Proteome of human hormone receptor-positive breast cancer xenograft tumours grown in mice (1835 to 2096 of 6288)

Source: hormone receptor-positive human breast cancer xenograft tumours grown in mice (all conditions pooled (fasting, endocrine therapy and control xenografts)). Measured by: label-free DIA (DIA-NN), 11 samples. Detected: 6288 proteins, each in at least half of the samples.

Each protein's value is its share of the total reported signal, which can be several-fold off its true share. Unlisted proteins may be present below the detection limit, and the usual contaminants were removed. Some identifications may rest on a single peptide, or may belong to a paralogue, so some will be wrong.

NOMO1 (BOS complex subunit NOMO1): 55 ppm; AQR (RNA helicase aquarius): 55 ppm; ATG7 (Ubiquitin-like modifier-activating enzyme ATG7): 55 ppm; CAST (Calpastatin): 55 ppm; UTP18 (U3 small nucleolar RNA-associated protein 18 homolog): 55 ppm; EXOC1 (Exocyst complex component 1): 55 ppm; SNRPE (Small nuclear ribonucleoprotein E): 55 ppm; PLPBP (Pyridoxal phosphate homeostasis protein): 55 ppm; NDUFAF2 (NADH dehydrogenase [ubiquinone] 1 alpha subcomplex assembly factor 2): 55 ppm; EPB41 (Protein 4.1): 55 ppm; MARCKS (Myristoylated alanine-rich C-kinase substrate): 55 ppm; TCF25 (Ribosome quality control complex subunit TCF25): 55 ppm; COPS8 (COP9 signalosome complex subunit 8): 55 ppm; HYPK (Huntingtin-interacting protein K): 55 ppm; TIAL1 (Nucleolysin TIAR): 55 ppm; IRF2BP1 (Interferon regulatory factor 2-binding protein 1): 54 ppm; AFG3L2 (Mitochondrial inner membrane m-AAA protease component AFG3L2): 54 ppm; AHCYL1/AHCYL2 (S-adenosylhomocysteine hydrolase-like protein 1): 54 ppm; HDDC3 (Guanosine-3',5'-bis(diphosphate) 3'-pyrophosphohydrolase MESH1): 54 ppm; LNPK (Endoplasmic reticulum junction formation protein lunapark): 54 ppm; TSR1 (Pre-rRNA-processing protein TSR1 homolog): 54 ppm; SRM (Spermidine synthase): 54 ppm; MT-CYB (Cytochrome b): 54 ppm; C11orf68 (UPF0696 protein C11orf68): 54 ppm; MANF (Mesencephalic astrocyte-derived neurotrophic factor): 54 ppm; NAB2 (NGFI-A-binding protein 2): 54 ppm; TMT1B (Thiol S-methyltransferase TMT1B): 54 ppm; NDUFA2 (NADH dehydrogenase [ubiquinone] 1 alpha subcomplex subunit 2): 54 ppm; ZFR (Zinc finger RNA-binding protein): 54 ppm.
MAP2K1 (Dual specificity mitogen-activated protein kinase kinase 1): 54 ppm; TES (Testin): 54 ppm; UFD1 (Ubiquitin recognition factor in ER-associated degradation protein 1): 54 ppm; OPA1 (Dynamin-like GTPase OPA1, mitochondrial): 54 ppm; KLC1 (Kinesin light chain 1): 54 ppm; ATP1B1 (Sodium/potassium-transporting ATPase subunit beta-1): 54 ppm; LGMN (Legumain): 54 ppm; ATAD3B/ATAD3A (ATPase family AAA domain-containing protein 3B): 54 ppm; MKI67 (Proliferation marker protein Ki-67): 54 ppm; RHOB (Rho-related GTP-binding protein RhoB): 54 ppm; LPCAT1 (Lysophosphatidylcholine acyltransferase 1): 54 ppm; EML3 (Echinoderm microtubule-associated protein-like 3): 54 ppm; NUP62 (Nuclear pore glycoprotein p62): 54 ppm; GOLGA2 (Golgin subfamily A member 2): 54 ppm; ALDH1L2 (Mitochondrial 10-formyltetrahydrofolate dehydrogenase): 54 ppm; CKM (Creatine kinase M-type): 54 ppm; CKS1B (Cyclin-dependent kinases regulatory subunit 1): 54 ppm; NFYC (Nuclear transcription factor Y subunit gamma): 54 ppm; ALDH4A1 (Delta-1-pyrroline-5-carboxylate dehydrogenase, mitochondrial): 53 ppm; CPSF1 (Cleavage and polyadenylation specificity factor subunit 1): 53 ppm; HDGFL2 (Hepatoma-derived growth factor-related protein 2): 53 ppm; NOC2L (Nucleolar complex protein 2 homolog): 53 ppm; CDK5RAP3 (CDK5 regulatory subunit-associated protein 3): 53 ppm; HGS (Hepatocyte growth factor-regulated tyrosine kinase substrate): 53 ppm; UQCRQ (Cytochrome b-c1 complex subunit 8): 53 ppm; TUBG1 (Tubulin gamma-1 chain): 53 ppm; FAH (Fumarylacetoacetase): 53 ppm; GOLPH3L (Golgi phosphoprotein 3-like): 53 ppm; DHX16 (Pre-mRNA-splicing factor ATP-dependent RNA helicase DHX16): 53 ppm.
NTPCR (Cancer-related nucleoside-triphosphatase): 53 ppm; VTI1B (Vesicle transport through interaction with t-SNAREs homolog 1B): 53 ppm; CDK2 (Cyclin-dependent kinase 2): 53 ppm; DNAJA3 (DnaJ homolog subfamily A member 3, mitochondrial): 53 ppm; FABP4 (Fatty acid-binding protein, adipocyte): 53 ppm; PPIC (Peptidyl-prolyl cis-trans isomerase C): 53 ppm; SPON1 (Spondin-1): 53 ppm; PPM1A (Protein phosphatase 1A): 53 ppm; MYLK3/MYLK4/MYLK2 (Myosin light chain kinase 3): 53 ppm, found in 7 of 11; RCOR1 (REST corepressor 1): 53 ppm; NUMB (Protein numb homolog): 53 ppm; ATL3 (Atlastin-3): 53 ppm; LIG1 (DNA ligase 1): 53 ppm; PURB (Transcriptional regulator protein Pur-beta): 53 ppm; MCAT (Malonyl-CoA-acyl carrier protein transacylase, mitochondrial): 53 ppm; MAGT1 (Dolichyl-diphosphooligosaccharide--protein glycosyltransferase subunit MAGT1): 53 ppm; LSM12 (Protein LSM12): 53 ppm; SVIL (Supervillin): 52 ppm; PTK7 (Inactive tyrosine-protein kinase 7): 52 ppm; CWC15 (Spliceosome-associated protein CWC15 homolog): 52 ppm; SEC16A (Protein transport protein Sec16A): 52 ppm; SNX27 (Sorting nexin-27): 52 ppm; PPP1R7 (Protein phosphatase 1 regulatory subunit 7): 52 ppm; RPE (Ribulose-phosphate 3-epimerase): 52 ppm; COPE (Coatomer subunit epsilon): 52 ppm; ARL2 (ADP-ribosylation factor-like protein 2): 52 ppm; STAMBP (STAM-binding protein): 52 ppm; MISP (Mitotic interactor and substrate of PLK1): 52 ppm; PYCARD (Apoptosis-associated speck-like protein containing a CARD): 52 ppm.
NCOA5 (Nuclear receptor coactivator 5): 52 ppm; NUBP2 (Cytosolic Fe-S cluster assembly factor NUBP2): 52 ppm; ISOC2 (Isochorismatase domain-containing protein 2): 52 ppm; SIN3A (Paired amphipathic helix protein Sin3a): 52 ppm; LACTB (Serine beta-lactamase-like protein LACTB, mitochondrial): 52 ppm; PACS1 (Phosphofurin acidic cluster sorting protein 1): 52 ppm; NDUFV3 (NADH dehydrogenase [ubiquinone] flavoprotein 3, mitochondrial): 52 ppm; ATAD3A (ATPase family AAA domain-containing protein 3A): 52 ppm; SLC1A5 (Neutral amino acid transporter B(0)): 52 ppm; F8 (Coagulation factor VIII): 52 ppm; PPME1 (Protein phosphatase methylesterase 1): 51 ppm; BID (BH3-interacting domain death agonist): 51 ppm; PAIP2 (Polyadenylate-binding protein-interacting protein 2): 51 ppm; GALE (UDP-glucose 4-epimerase): 51 ppm; AGO2 (Protein argonaute-2): 51 ppm; CLIC4 (Chloride intracellular channel protein 4): 51 ppm; PCYT2 (Ethanolamine-phosphate cytidylyltransferase): 51 ppm; CMTR1 (Cap-specific mRNA (nucleoside-2'-O-)-methyltransferase 1): 51 ppm; SCAMP2 (Secretory carrier-associated membrane protein 2): 51 ppm; CTPS2 (CTP synthase 2): 51 ppm; ELF1 (ETS-related transcription factor Elf-1): 51 ppm; CNPY3 (Protein canopy homolog 3): 51 ppm; RCN3 (Reticulocalbin-3): 51 ppm; ZC3HAV1 (Zinc finger CCCH-type antiviral protein 1): 51 ppm; WDR5 (WD repeat-containing protein 5): 51 ppm; VPS29 (Vacuolar protein sorting-associated protein 29): 51 ppm; CSTF1 (Cleavage stimulation factor subunit 1): 51 ppm; PRMT5 (Protein arginine N-methyltransferase 5): 51 ppm; DRAP1 (Dr1-associated corepressor): 51 ppm.
ACADSB (Short/branched chain specific acyl-CoA dehydrogenase, mitochondrial): 51 ppm; VPS45 (Vacuolar protein sorting-associated protein 45): 51 ppm; FHL2 (Four and a half LIM domains protein 2): 51 ppm; GGH (Gamma-glutamyl hydrolase): 51 ppm; CHRAC1 (Chromatin accessibility complex protein 1): 51 ppm; GPATCH4 (G patch domain-containing protein 4): 51 ppm; PIR (Pirin): 51 ppm; MECP2 (Methyl-CpG-binding protein 2): 51 ppm; PTRHD1 (Putative peptidyl-tRNA hydrolase PTRHD1): 51 ppm; EPS15L1 (Epidermal growth factor receptor substrate 15-like 1): 51 ppm; SMARCE1 (SWI/SNF-related matrix-associated actin-dependent regulator of chromatin subfamily E member 1): 50 ppm; NUP107 (Nuclear pore complex protein Nup107): 50 ppm; GPX7 (Glutathione peroxidase 7): 50 ppm; POLR2L (DNA-directed RNA polymerases I, II, and III subunit RPABC5): 50 ppm; ALDH3A2 (Aldehyde dehydrogenase family 3 member A2): 50 ppm; TIMM44 (Mitochondrial import inner membrane translocase subunit TIM44): 50 ppm; SLC25A4/SLC25A6 (ADP/ATP translocase 1): 50 ppm; CHTF18 (Chromosome transmission fidelity protein 18 homolog): 50 ppm; THOC2 (THO complex subunit 2): 50 ppm; RAB5C (Ras-related protein Rab-5C): 50 ppm; UFM1 (Ubiquitin-fold modifier 1): 50 ppm; MRPL43 (Large ribosomal subunit protein mL43): 50 ppm; STT3A (Dolichyl-diphosphooligosaccharide--protein glycosyltransferase subunit STT3A): 50 ppm; GUK1 (Guanylate kinase): 50 ppm; DENR (Density-regulated protein): 50 ppm; SUGP2 (SURP and G-patch domain-containing protein 2): 50 ppm; RSU1 (Ras suppressor protein 1): 50 ppm; RSF1 (Remodeling and spacing factor 1): 50 ppm; NCBP2AS2 (Protein NCBP2AS2): 50 ppm.
MED6 (Mediator of RNA polymerase II transcription subunit 6): 50 ppm; SYNE2 (Nesprin-2): 50 ppm; RGS10 (Regulator of G-protein signaling 10): 49 ppm; PREB (Guanine nucleotide-exchange factor SEC12): 49 ppm; LPP (Lipoma-preferred partner): 49 ppm; QDPR (Dihydropteridine reductase): 49 ppm; LAMB2 (Laminin subunit beta-2): 49 ppm; PSMD10 (26S proteasome non-ATPase regulatory subunit 10): 49 ppm; ESYT2 (Extended synaptotagmin-2): 49 ppm; RDH11 (Retinol dehydrogenase 11): 49 ppm; METAP2 (Methionine aminopeptidase 2): 49 ppm; PPP4R2 (Serine/threonine-protein phosphatase 4 regulatory subunit 2): 49 ppm; OXCT1 (Succinyl-CoA:3-ketoacid coenzyme A transferase 1, mitochondrial): 49 ppm; VAMP3 (Vesicle-associated membrane protein 3): 49 ppm; FAM136A (Protein FAM136A): 49 ppm; KRR1 (KRR1 small subunit processome component homolog): 49 ppm; MRPS7 (Small ribosomal subunit protein uS7m): 49 ppm; NDUFA8 (NADH dehydrogenase [ubiquinone] 1 alpha subcomplex subunit 8): 49 ppm; S100A8 (Protein S100-A8): 49 ppm; SERPINA3 (Alpha-1-antichymotrypsin): 49 ppm; ACADM (Medium-chain specific acyl-CoA dehydrogenase, mitochondrial): 48 ppm; DCTN6 (Dynactin subunit 6): 48 ppm; MRPL46 (Large ribosomal subunit protein mL46): 48 ppm; TTLL12 (Tubulin--tyrosine ligase-like protein 12): 48 ppm; IDI1 (Isopentenyl-diphosphate Delta-isomerase 1): 48 ppm; TRMT10C (tRNA methyltransferase 10 homolog C): 48 ppm; MORF4L1 (Mortality factor 4-like protein 1): 48 ppm; GNPDA1 (Glucosamine-6-phosphate deaminase 1): 48 ppm; NENF (Neudesin): 48 ppm.
CARS1 (Cysteine--tRNA ligase, cytoplasmic): 48 ppm; STK11IP (Serine/threonine-protein kinase 11-interacting protein): 48 ppm; ATP6AP1 (V-type proton ATPase subunit S1): 48 ppm; CTNNBIP1 (Beta-catenin-interacting protein 1): 48 ppm; ZMAT2 (Zinc finger matrin-type protein 2): 48 ppm; SPARC (SPARC): 48 ppm; BAZ1B (Tyrosine-protein kinase BAZ1B): 48 ppm; DPM3 (Dolichol-phosphate mannosyltransferase subunit 3): 48 ppm; LCMT1 (Leucine carboxyl methyltransferase 1): 48 ppm; PRPS1 (Ribose-phosphate pyrophosphokinase 1): 48 ppm; MACF1 (Microtubule-actin cross-linking factor 1, isoforms 1/2/3/4/5): 48 ppm; EFHD2 (EF-hand domain-containing protein D2): 48 ppm; ILK (Scaffold protein ILK): 48 ppm; TRAPPC2L (Trafficking protein particle complex subunit 2-like protein): 48 ppm; ATP6V1D (V-type proton ATPase subunit D): 48 ppm; ARL6IP1 (ADP-ribosylation factor-like protein 6-interacting protein 1): 48 ppm; ATP6V0A1 (V-type proton ATPase 116 kDa subunit a 1): 48 ppm; NDUFS6 (NADH dehydrogenase [ubiquinone] iron-sulfur protein 6, mitochondrial): 48 ppm; KIF2A/KIF2C (Kinesin-like protein KIF2A): 48 ppm; SYTL2 (Synaptotagmin-like protein 2): 48 ppm; NUP153 (Nuclear pore complex protein Nup153): 48 ppm; RFC2 (Replication factor C subunit 2): 48 ppm; DAB2 (Disabled homolog 2): 48 ppm; FOXK1 (Forkhead box protein K1): 47 ppm; STK25/STK26 (Serine/threonine-protein kinase 25): 47 ppm; GPX3 (Glutathione peroxidase 3): 47 ppm; HSPA14 (Heat shock 70 kDa protein 14): 47 ppm; MRPS26 (Small ribosomal subunit protein mS26): 47 ppm; CHCHD1 (Small ribosomal subunit protein mS37): 47 ppm.
MRPL17 (Large ribosomal subunit protein bL17m): 47 ppm; COQ7 (NADPH-dependent 3-demethoxyubiquinone 3-hydroxylase, mitochondrial): 47 ppm; CAMK2D (Calcium/calmodulin-dependent protein kinase type II subunit delta): 47 ppm; NHERF2 (Na(+)/H(+) exchange regulatory cofactor NHE-RF2): 47 ppm; GCLC (Glutamate--cysteine ligase catalytic subunit): 47 ppm; HSPB8 (Heat shock protein beta-8): 47 ppm; CNN3 (Calponin-3): 47 ppm; GCLM (Glutamate--cysteine ligase regulatory subunit): 47 ppm; THBS4 (Thrombospondin-4): 47 ppm; GRIPAP1 (GRIP1-associated protein 1): 47 ppm; MYO1C (Unconventional myosin-Ic): 47 ppm; NOL10 (Nucleolar protein 10): 47 ppm; FLOT1 (Flotillin-1): 47 ppm; NLN (Neurolysin, mitochondrial): 47 ppm; ANK3 (Ankyrin-3): 47 ppm; PURA (Transcriptional activator protein Pur-alpha): 47 ppm; CAVIN1 (Caveolae-associated protein 1): 47 ppm; SUPT5H (Transcription elongation factor SPT5): 47 ppm; SLC39A6 (Zinc transporter ZIP6): 46 ppm; CYBC1 (Cytochrome b-245 chaperone 1): 46 ppm; RFC1 (Replication factor C subunit 1): 46 ppm; PYCR2 (Pyrroline-5-carboxylate reductase 2): 46 ppm; DNAAF5 (Dynein axonemal assembly factor 5): 46 ppm; NDUFB11 (NADH dehydrogenase [ubiquinone] 1 beta subcomplex subunit 11, mitochondrial): 46 ppm; RHEB (GTP-binding protein Rheb): 46 ppm; STEAP3 (Metalloreductase STEAP3): 46 ppm; OSTF1 (Osteoclast-stimulating factor 1): 46 ppm; EMC10 (ER membrane protein complex subunit 10): 46 ppm; WASL (Actin nucleation-promoting factor WASL): 46 ppm.
HIP1 (Huntingtin-interacting protein 1): 46 ppm; AIFM2 (Ferroptosis suppressor protein 1): 46 ppm; CAPN2 (Calpain-2 catalytic subunit): 46 ppm; PDK3 ([Pyruvate dehydrogenase (acetyl-transferring)] kinase isozyme 3, mitochondrial): 46 ppm; PPIG (Peptidyl-prolyl cis-trans isomerase G): 46 ppm; MTHFD2 (Bifunctional methylenetetrahydrofolate dehydrogenase/cyclohydrolase, mitochondrial): 46 ppm; IPO7 (Importin-7): 46 ppm; ACOT9 (Acyl-coenzyme A thioesterase 9, mitochondrial): 46 ppm; AKAP13 (A-kinase anchor protein 13): 46 ppm; RANBP2/RGPD4 (E3 SUMO-protein ligase RanBP2): 46 ppm; VAMP2/VAMP3 (Vesicle-associated membrane protein 2): 46 ppm; HLA-A (HLA class I histocompatibility antigen, A alpha chain): 46 ppm; GCA (Grancalcin): 46 ppm; MCRIP1 (Mapk-regulated corepressor-interacting protein 1): 46 ppm; PDHA1 (Pyruvate dehydrogenase E1 component subunit alpha, somatic form, mitochondrial): 46 ppm; PREP (Prolyl endopeptidase): 46 ppm; DDX56 (Probable ATP-dependent RNA helicase DDX56): 46 ppm; ALG5 (Dolichyl-phosphate beta-glucosyltransferase): 46 ppm; CORO7 (Coronin-7): 46 ppm; ABAT (4-aminobutyrate aminotransferase, mitochondrial): 46 ppm; ZFP82 (Zinc finger protein 82 homolog): 46 ppm; MFAP1 (Microfibrillar-associated protein 1): 46 ppm; CDKN2AIPNL (CDKN2AIP N-terminal-like protein): 46 ppm; DDX24 (ATP-dependent RNA helicase DDX24): 46 ppm; SMS (Spermine synthase): 46 ppm; ETHE1 (Persulfide dioxygenase ETHE1, mitochondrial): 46 ppm; RPL22L1 (Ribosomal protein eL22-like): 46 ppm; ALDH16A1 (Aldehyde dehydrogenase family 16 member A1): 45 ppm; RDH14 (Retinol dehydrogenase 14): 45 ppm.
PRKCD (Protein kinase C delta type): 45 ppm.